ytnA Uncharacterized amino acid permease YtnA, Bacillus subtilis

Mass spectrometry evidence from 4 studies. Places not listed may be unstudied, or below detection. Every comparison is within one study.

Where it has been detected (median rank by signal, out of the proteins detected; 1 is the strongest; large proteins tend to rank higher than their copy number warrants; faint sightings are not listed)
cultured cells: rank 1000 of 1700 (3 studies, 810 to 1000)
pellicle biofilm: rank 1700 of 2500 (1 study)

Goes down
20 h vs 8 h of biofilm growth, in pellicle biofilm of Bacillus subtilis NCIB 3610: 1.9-fold (n=3)
32 h vs 8 h of biofilm growth, in pellicle biofilm of Bacillus subtilis NCIB 3610: 2.5-fold (n=3)